Diablo – Diablo IAP-binding mitochondrial protein in Mus musculus

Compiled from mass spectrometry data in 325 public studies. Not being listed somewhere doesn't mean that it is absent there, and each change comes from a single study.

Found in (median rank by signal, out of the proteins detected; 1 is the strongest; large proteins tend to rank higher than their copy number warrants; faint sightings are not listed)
round spermatids | no. 110 of 6100 (2 studies, 56 to 170)
orthotopic ovarian tumor | no. 210 of 930 (1 study)
testis | no. 510 of 4800 (10 studies, middle half 200 to 1100)
hepatoma cells | no. 710 of 8600 (1 study)
NSC-34 cells | no. 1100 of 6300 (1 study)
dentate gyrus | no. 1000 of 4700 (1 study)
γδT17 cells | no. 1200 of 6100 (1 study)
Th17 cells | no. 1300 of 6000 (1 study)
N9 microglia | no. 1400 of 6300 (1 study)
spermatocytes | no. 1600 of 7000 (1 study)
cardiomyocytes | no. 1500 of 5800 (2 studies, 1100 to 1900)
mIMCD3 cells | no. 1500 of 5400 (1 study)
small intestine | no. 1700 of 6900 (1 study)
hematopoietic stem cells | no. 1500 of 5100 (2 studies, 1000 to 1900)
dorsal root ganglion | no. 2000 of 8800 (2 studies, 1800 to 2200)
ovary | no. 1800 of 6900 (2 studies, 820 to 2800)
hepatocytes | no. 1800 of 6600 (3 studies, 1100 to 2900)
adipose tissue | no. 1800 of 6500 (1 study)
astrocytes | no. 1900 of 6800 (2 studies, 1100 to 2600)
left ventricle | no. 1600 of 4900 (4 studies, 1300 to 2500)
oocytes | no. 1600 of 4700 (2 studies, 920 to 2200)
soleus muscle | no. 1600 of 4800 (5 studies, 1100 to 2400)
brown adipose tissue | no. 1800 of 6000 (5 studies, 1500 to 3900)
heart left ventricle | no. 1600 of 4600 (4 studies, 1200 to 3300)
pancreatic islets | no. 1900 of 5900 (5 studies, 850 to 5400)
marginal zone B cells | no. 1700 of 4900 (1 study)
splenic marginal zone B cells | no. 1700 of 4900 (1 study)
reprogrammed hepatocytes | no. 1500 of 3800 (1 study)
heart | no. 1600 of 4000 (24 studies, middle half 1300 to 2200)
kidney tubules | no. 2000 of 6100 (2 studies)
CD4+ T cells | no. 2100 of 7100 (7 studies, 1600 to 3600)
reticulocytes | no. 1100 of 2000 (1 study)
aorta | no. 1800 of 4800 (1 study)
morula | no. 1800 of 4300 (2 studies, 1500 to 2000)
brain endothelial cells | no. 1900 of 4900 (4 studies, 1700 to 3900)
spermatogonia | no. 2300 of 7300 (1 study)
embryonic cerebral cortex | no. 2100 of 6200 (2 studies, 2100 to 2200)
spleen | no. 2400 of 7500 (9 studies, middle half 2300 to 3700)
oocytes and preimplantation embryos | no. 1400 of 2600 (1 study)
right ventricle | no. 2000 of 5000 (2 studies, 1700 to 2300)
skeletal muscle fibers | no. 1200 of 1800 (1 study)
bone marrow-derived dendritic cells | no. 1600 of 3200 (1 study)
MIN6 cells | no. 2600 of 8300 (1 study)
diaphragm | no. 2200 of 6100 (1 study)
T cells | no. 2400 of 6800 (2 studies, 2300 to 2500)
liver-recruited macrophages | no. 1900 of 4600 (1 study)
forebrain | no. 2500 of 7600 (1 study)
sperm | no. 1900 of 4200 (3 studies, 610 to 1900)
paw skin | no. 2400 of 6900 (2 studies, 2300 to 2500)
microglia | no. 2300 of 6300 (7 studies, 1000 to 5000)
spinal cord stem cell cultures | no. 2000 of 4900 (1 study)
B cells | no. 2300 of 6000 (3 studies, 2200 to 3800)
activated splenocytes | no. 2100 of 5000 (1 study)
late 2-cell embryo | no. 2100 of 5200 (2 studies, 2100 to 2200)
cortical astrocytes | no. 2400 of 6500 (1 study)
cortical GFP-negative cells | no. 2000 of 4700 (1 study)
1-cell embryo | no. 1500 of 2500 (1 study)
lens | no. 1700 of 3200 (1 study)
heart infarct border zone | no. 1700 of 2900 (1 study)
fibroblasts | no. 2800 of 7900 (1 study)
blastocyst | no. 2200 of 5100 (2 studies, 2000 to 2400)
Paneth cells (Mus musculus with Salmonella enterica) | no. 2100 of 4600 (1 study)
granulosa cells | no. 1800 of 3200 (1 study)
late 1-cell embryo | no. 2300 of 5200 (2 studies, 2300 to 2400)
lung adenocarcinoma cells | no. 2400 of 5500 (1 study)
full-grown oocytes | no. 1500 of 2200 (1 study)
retina | no. 2200 of 4500 (6 studies, 1200 to 3100)
fetal liver HSPCs | no. 1900 of 3300 (1 study)
bone marrow-derived macrophages | no. 2600 of 6500 (3 studies, 1800 to 4200)
Hepa 1-6 cells | no. 2600 of 6100 (2 studies, 1300 to 3800)
cortical cultures (Mus musculus with Human alphaherpesvirus 1) | no. 2100 of 4100 (1 study)
C2C12 myotubes | no. 2400 of 5300 (2 studies, 490 to 4300)
natural killer cells | no. 2300 of 4600 (2 studies, 2100 to 2400)
skeletal muscle | no. 2700 of 6500 (3 studies, 2500 to 3500)
MII oocytes | no. 2400 of 5200 (2 studies, 2300 to 2600)
alveolar macrophages | no. 2100 of 4000 (1 study)
cortical cultures | no. 2200 of 4200 (1 study)
GT1-7 cells | no. 2200 of 4200 (1 study)
spleen B cells | no. 2700 of 5900 (2 studies, 2400 to 3000)
hematopoietic progenitor cells | no. 2800 of 6600 (1 study)
Paneth cells | no. 2400 of 4600 (1 study)
colon | no. 3300 of 8800 (3 studies, 3000 to 4000)
gastrocnemius muscle | no. 2400 of 4700 (2 studies, 2100 to 2800)
sciatic nerve | no. 2900 of 6700 (4 studies, 2300 to 3800)
kidney | no. 2900 of 6700 (11 studies, middle half 2500 to 3500)
neural stem cells | no. 2900 of 6500 (2 studies, 2500 to 3300)
blood basophils | no. 2200 of 3700 (1 study)
NIH-3T3 cells | no. 2800 of 6200 (4 studies, 1900 to 3700)
stomach | no. 3200 of 8000 (2 studies, 2100 to 4400)
glomeruli | no. 3600 of 9700 (1 study)
gonadal white adipocytes | no. 3200 of 7600 (1 study)
lymph node T cells | no. 3100 of 7000 (1 study)
muscle | no. 2200 of 3500 (1 study)
activated B cells | no. 3300 of 7800 (2 studies, 3000 to 3600)
pancreatic epithelial cells | no. 2800 of 5400 (1 study)
Hoxb8-derived macrophages | no. 2700 of 5100 (2 studies, 2600 to 2800)
intestinal epithelial cells | no. 3200 of 7300 (1 study)
calvarial osteoblasts | no. 2600 of 4800 (1 study)
right atrium | no. 2800 of 5500 (1 study)
BV-2 cells | no. 3200 of 7100 (2 studies, 3100 to 3400)
liver | no. 2900 of 5700 (41 studies, middle half 2200 to 3600)
preCFU-E bone marrow progenitors | no. 2600 of 4400 (1 study)
CD8+ T cells | no. 3200 of 6700 (10 studies, middle half 2400 to 3900)
visceral adipose tissue | no. 3700 of 8700 (1 study)
spleen T cells | no. 2300 of 3300 (1 study)
left atrium | no. 2900 of 5500 (1 study)
B16 cells | no. 3000 of 5600 (1 study)
B16-F10 cells | no. 3400 of 7400 (1 study)
cortical neurons | no. 3100 of 6000 (3 studies, 1600 to 4600)
nucleus pulposus | no. 2600 of 4300 (1 study)
hippocampus | no. 3300 of 6800 (4 studies, 2100 to 4400)
kidney medullary cells | no. 2600 of 4200 (1 study)
muscle-tendon junction | no. 2400 of 3400 (1 study)
tendon | no. 2500 of 3600 (1 study)
thalamus | no. 4000 of 8800 (1 study)
peritoneal macrophages | no. 3500 of 6800 (1 study)
distal colon | no. 3300 of 6000 (1 study)
colon epithelial cells | no. 3000 of 4700 (3 studies, 1500 to 4400)
preMegE bone marrow progenitors | no. 2800 of 4200 (1 study)
embryonic stem cells | no. 3400 of 6400 (11 studies, middle half 2700 to 3700)
posterior presomitic mesoderm | no. 3700 of 7400 (1 study)
somites | no. 3800 of 7500 (1 study)
subcutaneous adipose tissue | no. 4100 of 8700 (1 study)
anterior presomitic mesoderm | no. 3800 of 7500 (1 study)
intestine | no. 3900 of 7800 (2 studies, 3900 to 4000)
lung | no. 3800 of 7300 (8 studies, middle half 3300 to 3900)
LLC cells | no. 3300 of 5500 (1 study)
MutuDC cells | no. 3600 of 6400 (1 study)
skin fibroblasts | no. 3300 of 5400 (1 study)
proximal colon | no. 3500 of 5900 (1 study)
cerebellum | no. 3800 of 6900 (3 studies, 2300 to 4200)
embryonic fibroblasts | no. 3900 of 6900 (10 studies, middle half 3100 to 4700)
head | no. 3600 of 5800 (1 study)
lung tumor | no. 3500 of 5500 (1 study)
pancreas | no. 4100 of 7400 (2 studies, 3600 to 4600)
neural retina | no. 3700 of 6200 (2 studies)
cytotoxic T cells | no. 3900 of 6800 (3 studies, 3600 to 3900)
thymus | no. 4200 of 7900 (2 studies, 4100 to 4300)
pancreatic cancer cells | no. 4000 of 7100 (1 study)
striatum | no. 4200 of 7800 (1 study)
BMA3.1A7 cells | no. 3600 of 5500 (1 study)
prefrontal cortex | no. 3500 of 5100 (1 study)
brain | no. 4100 of 7100 (6 studies, 3700 to 4800)
ileum | no. 3800 of 6100 (1 study)
immortalized macrophages | no. 3400 of 4900 (1 study)
lung fibroblasts | no. 4200 of 7100 (1 study)
colon epithelium (Mus musculus with Citrobacter rodentium) | no. 4000 of 6300 (1 study)
cultured microglia | no. 4200 of 7000 (1 study)
mammary xenograft tumor (Homo sapiens with Mus musculus) | no. 4700 of 8300 (1 study)
small cell lung cancer cells | no. 3900 of 5700 (1 study)
cortex | no. 4300 of 6700 (1 study)
ML-1 cells | no. 4400 of 7000 (1 study)
pelvis | no. 4100 of 6100 (1 study)
Th2 cells | no. 4600 of 7200 (2 studies, 4100 to 5000)
MH22a cells | no. 4300 of 6300 (1 study)
pluripotent stem cells | no. 4600 of 7000 (1 study)
mast cells | no. 4500 of 6600 (1 study)
splenic red pulp macrophages | no. 4400 of 6400 (1 study)
blood progenitor cells | no. 5100 of 8300 (1 study)
hippocampal neurons | no. 5000 of 8000 (1 study)
spinal cord macrophages | no. 5500 of 8400 (1 study)
cerebral cortex | no. 5300 of 7700 (2 studies, 4700 to 5900)
IMG microglial cells | no. 5500 of 8100 (1 study)
primary neurons | no. 6100 of 9200 (1 study)

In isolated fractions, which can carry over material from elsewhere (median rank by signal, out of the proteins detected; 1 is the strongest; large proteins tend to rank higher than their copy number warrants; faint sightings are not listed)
heart, membranes | no. 560 of 2700 (1 study)
heart, mitochondria | no. 570 of 2400 (2 studies, 430 to 710)
mesothelial cells, membranes | no. 1100 of 6000 (1 study)
bone marrow, membranes | no. 1900 of 8500 (1 study)

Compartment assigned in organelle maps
mitochondrion | cortical neurons, liver, E14TG2a cells

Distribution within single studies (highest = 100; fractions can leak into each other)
kidney 100, liver 82, brain 55
heart 100, liver 61, brain 28, skeletal muscle 27, down to subcutaneous white adipose tissue 15

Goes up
rapamycin vs no rapamycin, both with anti-IgM + anti-CD40 + IL-4 [primary B cells from mouse lymph nodes, activated in culture]: 1.9-fold (n=3)
voluntary wheel running vs sedentary, male mice at ZT4 [biceps femoris muscle of young mice]: 1.7-fold (n=3)
germline Ucp1 knockout vs wild type [brown adipose tissue of adult mice]: 2.1-fold (n=8)
wild-type C. rodentium-attached cells (6 dpi) vs uninfected [EpCAM+ colonic epithelial cells sorted from distal colon of C57BL/6 mice]: 1.9-fold (n=3)
CRM12 C. rodentium-attached cells (6 dpi) vs uninfected [EpCAM+ colonic epithelial cells sorted from distal colon of C57BL/6 mice]: 1.7-fold (n=3)
CYLD-deficient vs wild-type, day 3 of reprogramming [mouse embryonic fibroblasts and early iPSC colonies during reprogramming with Yamanaka factors]: 1.8-fold (n=3)
CYLD-deficient vs wild-type, day 4 of reprogramming [mouse embryonic fibroblasts and early iPSC colonies during reprogramming with Yamanaka factors]: quantified only in KO day 4 (n=3)
day 3 vs day 0 of reprogramming, CYLD-deficient [mouse embryonic fibroblasts and early iPSC colonies during reprogramming with Yamanaka factors]: 2-fold (n=3)
muscle-specific Taz knockout vs wild type, both on high-fat control diet [gastrocnemius muscle of adult male mice]: 2.2-fold (n=5)
muscle-specific Taz knockout vs wild type, both on high-fat diet with fish oil [gastrocnemius muscle of adult male mice]: 1.9-fold (n=4)
COX10 knockout vs wild type [gastrocnemius muscle of adult male mice]: 3.5-fold (n=3)
medium from Atg7 knockout adipocytes vs medium from wild type adipocytes, both on high-fat diet [medium conditioned for 24 h by gonadal white adipose tissue adipocytes from high-fat-diet-fed mice]: 1.5-fold (n=4)
Ssbp1 knockout vs control [ultrapure mitochondria isolated from hearts of 17-week-old mice]: 2.3-fold (n=5)
Lrpprc knockout vs control [Percoll-purified mitochondria from hearts of mice]: 1.5-fold (n=3)
Lrpprc knockout vs control at 7 weeks of age [Percoll-purified mitochondria from hearts of mice]: 2.1-fold (n=4)
liver-specific Lonp1 knockout vs wild type [liver of mice]: 4.5-fold (n=3)
hepatocyte-specific Atg7 knockout vs control [cytoplasmic fraction of livers from 3-month-old C57BL/6 mice]: 1.6-fold
overfeeding-induced obesity vs ad libitum obesity [conditioned medium from ex vivo cultured perigonadal adipose tissue of adult male C57BL/6J mice]: 1.7-fold (n=5)
IL-4 (48 h) vs untreated [mouse RAW264.7 macrophage cell line]: 2.5-fold (n=3, technical repeats)
zygotene vs leptotene spermatocytes [sorted male germ cells from mouse testis]: 3.1-fold (n=3)
early pachytene vs zygotene spermatocytes [sorted male germ cells from mouse testis]: 1.8-fold (n=3)

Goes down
LPS + IL-4 stimulation vs naive [primary B cells from mouse lymph nodes, activated in culture]: 2.1-fold (n=3)
anti-IgM + anti-CD40 (40 h) vs naive [B cells purified from lymph nodes of adult C57BL/6 mice]: 1.5-fold (n=3)
anti-IgM + anti-CD40 + IL-4 (40 h) vs naive [B cells purified from lymph nodes of adult C57BL/6 mice]: 1.5-fold (n=3)
sorafenib vs DMSO [C2C12 mouse myotubes]: 1.9-fold (n=3)
CD3/CD28 stimulation for 48 h vs not stimulated, Foxk1 knockout [CD8+ T cells from wild-type mice]: 5.9-fold (n=4)
Usp30 knockout vs wild type, IL-2 maintained [in vitro activated cytotoxic T lymphocytes from mouse, maintained in IL-2]: 2.7-fold (n=4)
Usp30 knockout vs wild type, both restimulated with anti-CD3 for 4.5 h [in vitro activated cytotoxic T lymphocytes from mouse, maintained in IL-2]: 3.1-fold (n=4)
Usp30 knockout vs wild type, both restimulated with anti-CD3 for 4.5 h plus cycloheximide [in vitro activated cytotoxic T lymphocytes from mouse, maintained in IL-2]: 3-fold (n=4)
Clpp knockout vs control, both with non-targeting siRNA [immortalized mouse embryonic fibroblasts]: quantified only in control (n=3)
Lonp1 siRNA knockdown (48 h) vs non-targeting siRNA [immortalized mouse embryonic fibroblasts]: quantified only in control (n=3)
Clpp knockout plus Lonp1 knockdown vs control [immortalized mouse embryonic fibroblasts]: quantified only in control (n=3)
Slc6a6 (TauT) knockout vs wild type [Lin-negative leukemia stem cells sorted from spleens of leukemic mice]: 1.6-fold (n=5)
IL-4 and IL-33 vs untreated [cultured primary mouse mast cells]: 1.6-fold (n=4)
tirapazamine-resistant subline (kept in 5 µM tirapazamine) vs parental line [mouse MH22a hepatoma cells]: 1.6-fold (n=3)
postnatal day 5 vs day 2 [oocytes isolated from mouse ovaries]: 2-fold (n=6)
postnatal day 10 vs day 5 [oocytes isolated from mouse ovaries]: 2.3-fold (n=6)
14-week-old vs 4-week-old females [paw skin (dermis and epidermis) of C57BL/6J mice]: 1.8-fold (n=4)
Pkp2 conditional knockout vs control [right ventricle of mice]: 1.5-fold (n=5)
fluvastatin pre-treatment vs none, both LPS + IL-4 in normal medium [splenic B cells from adult C57BL/6J mice]: 2.1-fold (n=4)
human aromatase overexpression (AROM+) vs wild type [testis of 11-month-old male mice]: 1.8-fold (n=3)
Mov10l1 conditional knockout vs littermate control [testes of adult mice]: 2.4-fold (n=5)
NHWD870 (4 mg/kg, 3 weeks) vs untreated [testis of six-week-old male C57 mice]: 1.5-fold (n=3)

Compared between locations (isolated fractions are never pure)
MoVes vs small EVs [extracellular vesicles from mouse 4T1 breast cancer cells]: 30-fold higher (n=3)
isolated brain endothelial cells vs full brain tissue [Mus musculus]: 3.7-fold higher (n=4)
dorsal spinal cord vs dorsal root ganglia [Mus musculus]: 1.7-fold lower (n=6)
kidney vs brain [Mus musculus]: 1.8-fold higher (n=2)
liver vs brain [Mus musculus]: 1.5-fold higher (n=2)
lung vs liver, ZT7 [Mus musculus nuclear extract]: 2.6-fold higher (n=3)
nucleus vs whole cell input [mouse neural stem cells]: 1.9-fold lower (n=4)
thymus vs spleen [Mus musculus]: 2.1-fold lower (n=3)